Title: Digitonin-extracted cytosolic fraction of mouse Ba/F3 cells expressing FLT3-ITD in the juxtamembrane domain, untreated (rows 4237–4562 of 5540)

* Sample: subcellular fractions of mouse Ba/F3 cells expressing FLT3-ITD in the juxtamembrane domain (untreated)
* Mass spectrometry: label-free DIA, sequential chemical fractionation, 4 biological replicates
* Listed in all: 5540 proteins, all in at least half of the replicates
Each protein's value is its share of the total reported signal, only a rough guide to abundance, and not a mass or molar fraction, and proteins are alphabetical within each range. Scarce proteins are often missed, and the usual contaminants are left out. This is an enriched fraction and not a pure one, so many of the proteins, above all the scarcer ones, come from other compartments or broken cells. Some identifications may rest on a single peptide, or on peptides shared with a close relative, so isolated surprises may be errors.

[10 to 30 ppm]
0610009B22Rik; 1110059E24Rik; RIKEN cDNA A630001G21 gene (A630001G21Rik); sn-1-specific diacylglycerol lipase ABHD11 (Abhd11) [Q8K4F5]; Tyrosine-protein kinase ABL2 (Abl2) [Q4JIM5]; Golgi resident protein GCP60 (Acbd3) [Q8BMP6]; Acyl-coenzyme A thioesterase 8 (Acot8) [P58137]; ADP-dependent glucokinase (Adpgk) [Q8VDL4]; Activator of 90 kDa heat shock protein ATPase homolog 2 (Ahsa2) [Q8N9S3]; 5-aminolevulinate synthase, non-specific, mitochondrial (Alas1) [Q8VC19].
Aldehyde dehydrogenase, dimeric NADP-preferring (Aldh3a1) [P47739]; Activating molecule in BECN1-regulated autophagy protein 1 (Ambra1) [A2AH22]; AMP deaminase 3 (Ampd3) [O08739]; Anaphase-promoting complex subunit 11 (Anapc11) [Q9CPX9]; Ankyrin repeat and IBR domain-containing protein 1 (Ankib1) [Q6ZPS6]; Ankyrin repeat domain-containing protein 39 (Ankrd39) [Q9D2X0]; Ankyrin repeat domain-containing protein 49 (Ankrd49) [Q8VE42]; Anoctamin-6 (Ano6) [Q6P9J9]; AP-4 complex subunit epsilon-1 (Ap4e1) [Q80V94]; AP-5 complex subunit zeta-1 (Ap5z1) [Q3U829].
AT-rich interactive domain-containing protein 2 (Arid2) [E9Q7E2]; ARL14 effector protein (Arl14ep) [Q8BIX3]; PRA1 family protein 3 (Arl6ip5) [Q8R5J9]; LisH domain-containing protein ARMC9 (Armc9) [Q9D2I5]; Autophagy-related protein 2 homolog A (Atg2a) [Q6P4T0]; Atrophin-1 (Atn1) [O35126]; ATP synthase mitochondrial F1 complex assembly factor 1 (Atpaf1) [Q811I0]; B-cell scaffold protein with ankyrin repeats (Bank1) [Q80VH0]; Protein BANP (Banp) [Q8VBU8]; Ubiquitin carboxyl-terminal hydrolase BAP1 (Bap1) [Q99PU7].
B-cell receptor-associated protein 31 (Bcap31) [Q61335]; Apoptosis regulator Bcl-2 (Bcl2) [P10417]; Breakpoint cluster region protein (Bcr) [Q6PAJ1]; Baculoviral IAP repeat-containing protein 2 (Birc2) [Q62210]; BLOC-1-related complex subunit 6 (Borcs6) [Q9D6W8]; Bisphosphoglycerate mutase (Bpgm) [P15327]; Mitotic checkpoint serine/threonine-protein kinase BUB1 (Bub1) [O08901]; Calcium/calmodulin-dependent protein kinase type II subunit gamma (Camk2g) [Q923T9]; Caspase recruitment domain-containing protein 11 (Card11) [Q8CIS0]; E3 SUMO-protein ligase CBX4 (Cbx4) [O55187].
Coiled-coil domain-containing protein 12 (Ccdc12) [Q8R344]; Cerebral cavernous malformations protein 2 homolog (Ccm2) [Q8K2Y9]; G2/mitotic-specific cyclin-B1 (Ccnb1) [P24860]; G1/S-specific cyclin-D3 (Ccnd3) [P30282]; Cell division cycle protein 27 homolog (Cdc27) [A2A6Q5]; Ubiquitin-conjugating enzyme E2 R1 (Cdc34) [Q8CFI2]; Pre-mRNA-processing factor 17 (Cdc40) [Q9DC48]; Cenpf; Centrosomal protein of 85 kDa (Cep85) [Q8BMK0]; Cytosolic iron-sulfur assembly component 2A (Ciao2a) [Q9DCL2].
CLK4-associating serine/arginine rich protein (Clasrp) [Q8CFC7]; C-type lectin domain family 12 member A (Clec12a) [Q504P2]; C-type lectin domain family 2 member D (Clec2d) [Q91V08]; COX assembly mitochondrial protein 2 homolog (Cmc2) [Q8K199]; CKLF-like MARVEL transmembrane domain-containing protein 7 (Cmtm7) [Q9ESD6]; Cap-specific mRNA (nucleoside-2'-O-)-methyltransferase 2 (Cmtr2) [Q8BWQ4]; 2',3'-cyclic-nucleotide 3'-phosphodiesterase (Cnp) [P16330]; COMM domain-containing protein 6 (Commd6) [Q3V4B5]; Mast cell carboxypeptidase A (Cpa3) [P15089]; Carboxypeptidase D (Cpd) [O89001].
Carnitine O-palmitoyltransferase 2, mitochondrial (Cpt2) [P52825]; Cartilage-associated protein (Crtap) [Q9CYD3]; Cryptochrome-1 (Cry1) [P97784]; Chondroitin sulfate N-acetylgalactosaminyltransferase 2 (Csgalnact2) [Q8C1F4]; CBP80/20-dependent translation initiation factor (Ctif) [Q6PEE2]; Pre-mRNA-splicing factor CWC22 homolog (Cwc22) [Q8C5N3]; Spliceosome-associated protein CWC27 homolog (Cwc27) [Q3TKY6]; Ubiquitin carboxyl-terminal hydrolase CYLD (Cyld) [Q80TQ2]; D-2-hydroxyglutarate dehydrogenase, mitochondrial (D2hgdh) [Q8CIM3]; Small ribosomal subunit protein mS29 (Dap3) [Q9ER88].
Protein DBF4 homolog A (Dbf4) [Q9QZ41]; ATP-dependent RNA helicase DDX50 (Ddx50) [Q99MJ9]; ATP-dependent RNA helicase DDX54 (Ddx54) [Q8K4L0]; Protein DENND6A (Dennd6a) [Q8BH65]; Diacylglycerol kinase alpha (Dgka) [O88673]; Dehydrogenase/reductase SDR family member 11 (Dhrs11) [Q3U0B3]; Probable ATP-dependent RNA helicase DHX40 (Dhx40) [Q6PE54]; Diexf; DNA methyltransferase 1-associated protein 1 (Dmap1) [Q9JI44]; Ribonuclease 3 (Drosha) [Q5HZJ0].
Decapping and exoribonuclease protein (Dxo) [O70348]; E2F-associated phosphoprotein (Eapp) [Q5BU09]; Histone-lysine N-methyltransferase EHMT1 (Ehmt1) [Q5DW34]; Histone-lysine N-methyltransferase EHMT2 (Ehmt2) [Q9Z148]; Embigin (Emb) [P21995]; EMILIN-1 (Emilin1) [Q99K41]; Echinoderm microtubule-associated protein-like 5 (Eml5) [Q8BQM8]; Band 4.1-like protein 3 (Epb41l3) [Q9WV92]; Enhancer of polycomb homolog 2 (Epc2) [Q8C0I4]; DNA excision repair protein ERCC-5 (Ercc5) [P35689].
DNA excision repair protein ERCC-6 (Ercc6) [F8VPZ5]; ETS domain-containing transcription factor ERF (Erf) [P70459]; ETS translocation variant 3 (Etv3) [Q8R4Z4]; Exocyst complex component 6B (Exoc6b) [A6H5Z3]; Proteinase-activated receptor 1 (F2r) [P30558]; FAS-associated death domain protein (Fadd) [Q61160]; Acyl-CoA 6-desaturase (Fads2) [Q9Z0R9]; Constitutive coactivator of PPAR-gamma-like protein 2 (Fam120c) [Q8C3F2]; Protein FAM133B (Fam133b) [Q9CVI2]; Fam92a.
Fibulin-1 (Fbln1) [Q08879]; F-box/LRR-repeat protein 19 (Fbxl19) [Q6PB97]; Fbxw17; rRNA-processing protein FCF1 homolog (Fcf1) [Q9CTH6]; F-BAR and double SH3 domains protein 1 (Fchsd1) [Q6PFY1]; Folliculin (Flcn) [Q8QZS3]; Formin-binding protein 4 (Fnbp4) [Q6ZQ03]; Forkhead box protein O3 (Foxo3) [Q9WVH4]; UAP56-interacting factor (Fyttd1) [Q91Z49]; Gamma-aminobutyric acid receptor-associated protein (Gabarap) [Q9DCD6].
Neutral alpha-glucosidase C (Ganc) [Q8BVW0]; Glutathione hydrolase 7 (Ggt7) [Q99JP7]; GTPase IMAP family member 4 (Gimap4) [Q99JY3]; Zinc finger protein GLI2 (Gli2) [Q0VGT2]; Glutamine synthetase (Glul) [P15105]; Dihydroxyacetone phosphate acyltransferase (Gnpat) [P98192]; Golgi phosphoprotein 3 (Golph3) [Q9CRA5]; GPN-loop GTPase 2 (Gpn2) [Q8VEJ1]; G protein-coupled receptor kinase 6 (Grk6) [O70293]; 2-hydroxyacyl-CoA lyase 1 (Hacl1) [Q9QXE0].
Heca; 3'-5' exoribonuclease HELZ2 (Helz2) [E9QAM5]; Hydroxymethylglutaryl-CoA lyase, mitochondrial (Hmgcl) [P38060]; Heme oxygenase 2 (Hmox2) [O70252]; Protein Hook homolog 2 (Hook2) [Q7TMK6]; BLOC-3 complex member HPS4 (Hps4) [Q99KG7]; Iron-sulfur cluster co-chaperone protein HscB (Hscb) [Q8K3A0]; Intercellular adhesion molecule 1 (Icam1) [P13597]; Actin-binding protein IPP (Ipp) [P28575]; IQ domain-containing protein E (Iqce) [Q6PCQ0].
IQ motif and SEC7 domain-containing protein 1 (Iqsec1) [Q8R0S2]; Immunity-related GTPase family Q protein (Irgq) [Q8VIM9]; Tyrosine-protein kinase JAK2 (Jak2) [Q62120]; Histone acetyltransferase KAT7 (Kat7) [Q5SVQ0]; Katanin p60 ATPase-containing subunit A1 (Katna1) [Q9WV86]; BTB/POZ domain-containing adapter for CUL3-mediated RhoA degradation protein 3 (Kctd10) [Q922M3]; BTB/POZ domain-containing protein KCTD20 (Kctd20) [Q8CDD8]; Kinesin-like protein KIF18A (Kif18a) [Q91WD7]; Kelch-like protein 11 (Klhl11) [Q8CE33]; Kelch-like protein 25 (Klhl25) [Q8R2P1].
Kelch-like protein 9 (Klhl9) [Q6ZPT1]; Histone-lysine N-methyltransferase 2D (Kmt2d) [Q6PDK2]; Kinectin (Ktn1) [Q61595]; Lysosome-associated membrane glycoprotein 1 (Lamp1) [P11438]; Leucine-rich melanocyte differentiation-associated protein (Lrmda) [Q9D9B4]; Leucine-rich repeat protein 1 (Lrr1) [D3YY91]; Leucine-rich repeat and WD repeat-containing protein 1 (LRWD1) [Q8BUI3]; Macf1; MAD2L1-binding protein (Mad2l1bp) [Q9DCX1]; Mucosa-associated lymphoid tissue lymphoma translocation protein 1 homolog (Malt1) [Q2TBA3].
Microtubule-associated protein RP/EB family member 2 (Mapre2) [Q8R001]; Microtubule-associated serine/threonine-protein kinase 3 (Mast3) [Q3U214]; Serine/threonine-protein kinase greatwall (Mastl) [Q8C0P0]; Myc-associated zinc finger protein (Maz) [P56671]; Methylcrotonoyl-CoA carboxylase beta chain, mitochondrial (Mccc2) [Q3ULD5]; Mediator of RNA polymerase II transcription subunit 10 (Med10) [Q9CXU0]; Mediator of RNA polymerase II transcription subunit 31 (Med31) [Q9CXU1]; Methylated-DNA--protein-cysteine methyltransferase (Mgmt) [P26187]; E3 ubiquitin-protein ligase MIB1 (Mib1) [Q80SY4]; MICAL-like protein 2 (Micall2) [Q3TN34].
Mid1-interacting protein 1 (Mid1ip1) [Q9CQ20]; Mesoderm induction early response protein 3 (Mier3) [Q3UHF3]; Protein MIS12 homolog (Mis12) [Q9CY25]; ATPase MORC2A (Morc2a) [Q69ZX6]; MORC family CW-type zinc finger protein 3 (Morc3) [F7BJB9]; Large ribosomal subunit protein uL29m (Mrpl47) [Q8K2Y7]; Metallothionein-1 (Mt1) [P02802]; Myh15; Glutamine-dependent NAD(+) synthetase (Nadsyn1) [Q711T7]; Baculoviral IAP repeat-containing protein 1b (Naip2) [Q9QUK4].
Protein NATD1 (Natd1) [Q9DBW3]; Nuclear cap-binding protein subunit 3 (Ncbp3) [Q8BZR9]; NADH dehydrogenase [ubiquinone] 1 alpha subcomplex assembly factor 2 (Ndufaf2) [Q59J78]; Neuroepithelial cell-transforming gene 1 protein (Net1) [Q9Z206]; Transcription factor NF-E2 45 kDa subunit (Nfe2) [Q07279]; Nephrocystin-3 (Nphp3) [Q7TNH6]; Nuclear receptor-binding factor 2 (Nrbf2) [Q8VCQ3]; Nuclear pore membrane glycoprotein 210 (Nup210) [Q9QY81]; Nucleoporin NUP35 (Nup35) [Q8R4R6]; Origin recognition complex subunit 6 (Orc6) [Q9WUJ8].
Oxysterol-binding protein-related protein 11 (Osbpl11) [Q8CI95]; Osbpl7; Ubiquitin thioesterase OTUB2 (Otub2) [Q9CQX0]; OTU domain-containing protein 7B (Otud7b) [B2RUR8]; Pantothenate kinase 3 (Pank3) [Q8R2W9]; Beta-parvin (Parvb) [Q9ES46]; Protein-L-isoaspartate O-methyltransferase domain-containing protein 1 (Pcmtd1) [P59913]; Period circadian protein homolog 1 (Per1) [O35973]; Peroxisomal targeting signal 2 receptor (Pex7) [P97865]; Pfdn4.
Phosphoglycerate kinase 2 (Pgk2) [P09041]; Phosphoethanolamine/phosphocholine phosphatase (Phospho1) [Q8R2H9]; Pyridoxal phosphate phosphatase PHOSPHO2 (Phospho2) [Q9D9M5]; E3 SUMO-protein ligase PIAS2 (Pias2) [Q8C5D8]; Phosphoinositide 3-kinase regulatory subunit 6 (Pik3r6) [Q3U6Q4]; Serine/threonine-protein kinase pim-1 (Pim1) [P06803]; Pleckstrin homology domain-containing family B member 2 (Plekhb2) [Q9QZC7]; Pleckstrin homology domain-containing family M member 1 (Plekhm1) [Q7TSI1]; Phospholipid scramblase 3 (Plscr3) [Q9JIZ9]; Arginine/serine-rich protein PNISR (Pnisr) [A2AJT4].
Protein phosphatase 1H (Ppm1h) [Q3UYC0]; Protein phosphatase 1 regulatory subunit 35 (Ppp1r35) [Q9D8C8]; Serine/threonine-protein phosphatase 2A 56 kDa regulatory subunit beta isoform (Ppp2r5b) [Q6PD28]; Protein regulator of cytokinesis 1 (Prc1) [Q99K43]; 5'-AMP-activated protein kinase catalytic subunit alpha-1 (Prkaa1) [Q5EG47]; PRKR-interacting protein 1 (Prkrip1) [Q9CWV6]; Pentatricopeptide repeat-containing protein 1, mitochondrial (Ptcd1) [Q8C2E4]; Prostaglandin E synthase 2 (Ptges2) [Q8BWM0]; Prostate tumor-overexpressed gene 1 protein homolog (Ptov1) [Q91VU8]; PX domain-containing protein kinase-like protein (Pxk) [Q8BX57].
Sulfhydryl oxidase 1 (Qsox1) [Q8BND5]; Ras-related protein Rab-38 (Rab38) [Q8QZZ8]; Ras-related protein Rab-8B (Rab8b) [P61028]; Cell cycle checkpoint protein RAD17 (Rad17) [Q6NXW6]; E3 ubiquitin-protein ligase RAD18 (Rad18) [Q9QXK2]; UV excision repair protein RAD23 homolog A (Rad23a) [P54726]; Ran-binding protein 6 (Ranbp6) [Q8BIV3]; Rapgef6; RanBP-type and C3HC4-type zinc finger-containing protein 1 (Rbck1) [Q9WUB0]; RNA-binding protein 34 (Rbm34) [Q8C5L7].
RNA-binding protein 8A (Rbm8a) [Q9CWZ3]; E3 ubiquitin-protein ligase RBX1 (Rbx1) [P62878]; Roquin-1 (Rc3h1) [Q4VGL6]; RCC1 domain-containing protein 1 (Rccd1) [Q8BTU7]; ATP-dependent DNA helicase Q1 (Recql) [Q9Z129]; MHC class II regulatory factor RFX1 (Rfx1) [P48377]; Telomere-associated protein RIF1 (Rif1) [Q6PR54]; Ras and Rab interactor-like protein (Rinl) [Q80UW3]; E3 ubiquitin-protein ligase RLIM (Rlim) [Q9WTV7]; E3 ubiquitin-protein ligase RNF138 (Rnf138) [Q9CQE0].
Ribosome production factor 1 (Rpf1) [Q7TND5]; Ribonuclease P protein subunit p21 (Rpp21) [Q8R040]; Regulatory-associated protein of mTOR (Rptor) [Q8K4Q0]; Ras-related GTP-binding protein C (Rragc) [Q99K70]; Ras-related protein R-Ras2 (Rras2) [P62071]; RNA 3'-terminal phosphate cyclase (RtcA) [Q9D7H3]; RUN and FYVE domain-containing protein 2 (Rufy2) [Q8R4C2]; Phosphatidylinositol-3-phosphatase SAC1 (Sacm1l) [Q9EP69]; Signal peptidase complex catalytic subunit SEC11A (Sec11a) [Q9R0P6]; P-selectin glycoprotein ligand 1 (Selplg) [Q62170].
Semaphorin-4D (Sema4d) [O09126]; Histone-lysine N-methyltransferase SETD2 (Setd2) [E9Q5F9]; Probable helicase senataxin (Setx) [A2AKX3]; SH2 domain-containing protein 3C (Sh2d3c) [Q9QZS8]; E3 ubiquitin-protein ligase SHPRH (Shprh) [Q7TPQ3]; Paired amphipathic helix protein Sin3a (Sin3a) [Q60520]; NAD-dependent protein deacetylase sirtuin-1 (Sirt1) [Q923E4]; NAD-dependent protein deacylase sirtuin-5, mitochondrial (Sirt5) [Q8K2C6]; S-phase kinase-associated protein 2 (Skp2) [Q9Z0Z3]; Synaptic vesicular amine transporter (Slc18a2) [Q8BRU6].
Metal cation symporter ZIP8 (Slc39a8) [Q91W10]; SWI/SNF-related matrix-associated actin-dependent regulator of chromatin subfamily A member 2 (Smarca2) [Q6DIC0]; Sphingomyelin phosphodiesterase 4 (Smpd4) [Q6ZPR5]; Sorting nexin-7 (Snx7) [Q9CY18]; Son of sevenless homolog 1 (Sos1) [Q62245]; Transcription factor SOX-6 (Sox6) [P40645]; Spatacsin (Spg11) [Q3UHA3]; StAR-related lipid transfer protein 5 (Stard5) [Q9EPQ7]; Serine/threonine-protein kinase 3 (Stk3) [Q9JI10]; Small ubiquitin-related modifier 2 (Sumo2) [P61957].
Nesprin-1 (Syne1) [Q6ZWR6]; Synaptotagmin-like protein 1 (Sytl1) [Q99N80]; SUZ RNA-binding domain-containing (Szrd1) [Q6NXN1]; Transcription initiation factor TFIID subunit 1 (Taf1) [Q80UV9]; Transcription initiation factor TFIID subunit 9 (Taf9) [Q8VI33]; Transgelin-3 (Tagln3) [Q9R1Q8]; TRAF family member-associated NF-kappa-B activator (Tank) [P70347]; TBC1 domain family member 24 (Tbc1d24) [Q3UUG6]; TBC1 domain family member 7 (Tbc1d7) [Q9D0K0]; TATA-box-binding protein (Tbp) [P29037].
Transcription factor 20 (Tcf20) [Q9EPQ8]; Tcirg1; T-complex protein 11-like protein 2 (Tcp11l2) [Q8K1H7]; Poly(A) RNA polymerase GLD2 (Tent2) [Q91YI6]; Telomeric repeat-binding factor 2 (Terf2) [O35144]; Protein THEM6 (Them6) [Q80ZW2]; Mitochondrial import inner membrane translocase subunit Tim13 (Timm13) [P62075]; Tight junction protein ZO-3 (Tjp3) [Q9QXY1]; Serine/threonine-protein kinase tousled-like 2 (Tlk2) [O55047]; Transmembrane 9 superfamily member 3 (Tm9sf3) [Q9ET30].
Transmembrane and coiled-coil domain-containing protein 6 (Tmco6) [Q8BQX5]; Transmembrane protein 59 (Tmem59) [Q9QY73]; Torsin-1B (Tor1b) [Q9ER41]; Thiamine pyrophosphokinase 1 (Tpk1) [Q9R0M5]; Taperin (Tprn) [A2AI08]; E3 ubiquitin-protein ligase TRAF7 (Traf7) [Q922B6]; tRNA (cytosine(38)-C(5))-methyltransferase (Trdmt1) [O55055]; Tripartite motif-containing protein 26 (Trim26) [Q99PN3]; E3 ubiquitin-protein ligase TRIM58 (Trim58) [Q5NCC9]; E3 ubiquitin-protein ligase TRIM9 (Trim9) [Q8C7M3].
TRIO and F-actin-binding protein (Triobp) [Q99KW3]; Trp53rka; Hamartin (Tsc1) [Q9EP53]; TELO2-interacting protein 2 (Tti2) [Q8BGV4]; Twisted gastrulation protein homolog 1 (Twsg1) [Q9EP52]; Ubiquitin-protein ligase E3B (Ube3b) [Q9ES34]; Ubiquitin-like protein 5 (Ubl5) [Q9EPV8]; UBX domain-containing protein 2B (Ubxn2b) [Q0KL01]; UV radiation resistance-associated protein (Uvrag) [Q8K245]; Transcription cofactor vestigial-like protein 4 (Vgll4) [Q80V24].
Vacuolar protein sorting-associated protein 41 homolog (Vps41) [Q5KU39]; von Willebrand factor A domain-containing protein 3A (Vwa3a) [Q3UVV9]; WD repeat and FYVE domain-containing protein 1 (Wdfy1) [E9Q4P1]; WD repeat and FYVE domain-containing protein 2 (Wdfy2) [Q8BUB4]; WD repeat-containing protein 46 (Wdr46) [Q9Z0H1]; WD repeat, SAM and U-box domain-containing protein 1 (Wdsub1) [Q9D0I6]; DNA repair protein XRCC4 (Xrcc4) [Q924T3]; Yae1d1; Ubiquitin thioesterase OTU1 (Yod1) [Q8CB27]; Zc3h7b.
Palmitoyltransferase ZDHHC5 (Zdhhc5) [Q8VDZ4]; AN1-type zinc finger protein 3 (Zfand3) [Q497H0]; Zfp871; Zinc finger RNA-binding protein (Zfr) [O88532]; Zinc fingers and homeoboxes protein 2 (Zhx2) [Q8C0C0]; Zinc finger protein with KRAB and SCAN domains 1 (Zkscan1) [Q8BGS3]; Zinc finger MIZ domain-containing protein 1 (Zmiz1) [Q6P1E1]; Zmym1; Zinc finger MYND domain-containing protein 19 (Zmynd19) [Q9CQG3]; Zinc finger protein 148 (Znf148) [Q61624].
Zinc finger protein 22 (Znf22) [Q9ERU3]; Zinc finger protein 629 (Znf629) [Q6A085]; Zinc finger protein 668 (Znf668) [Q8K2R5]; Zinc finger protein 771 (Znf771) [Q8BJ90]; E3 ubiquitin-protein ligase ZNRF2 (Znrf2) [Q71FD5]; Zinc finger and SCAN domain-containing protein 21 (Zscan21) [Q07231].